## Triticum aestivum LOC123061605 – assimilatory sulfite reductase (ferredoxin)

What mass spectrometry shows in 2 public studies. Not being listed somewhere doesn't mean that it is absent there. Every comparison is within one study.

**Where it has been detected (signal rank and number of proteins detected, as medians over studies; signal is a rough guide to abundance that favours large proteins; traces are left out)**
- leaf | rank 1300 of 4100 (1 study)
- root | rank 2400 of 6100 (1 study)

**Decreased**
- drought (20% PEG-6000, 8 days) vs control, in leaves of hydroponically grown wheat seedlings (cultivar Leningradskaya 6): 1.4× (n=3)